# B7ZB83 – cDNA, FLJ79447, highly similar to Nucleosome assembly protein 1-like 4, Homo sapiens

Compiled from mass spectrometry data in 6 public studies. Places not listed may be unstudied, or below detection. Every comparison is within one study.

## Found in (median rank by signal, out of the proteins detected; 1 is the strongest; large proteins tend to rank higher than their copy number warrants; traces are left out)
• coronary artery smooth muscle cells — #510 of 3600 (2 studies, 440 to 570)
• T2 cells — #580 of 4700 (1 study)
• hTERT-BJ-5ta fibroblasts — #750 of 2300 (1 study)
• craniopharyngioma — #1400 of 5300 (1 study)

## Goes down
• human induced pluripotent stem cells undergoing hepatogenic differentiation; day 20 of HC3X differentiation vs day 0 undifferentiated: 1.6× (n=4)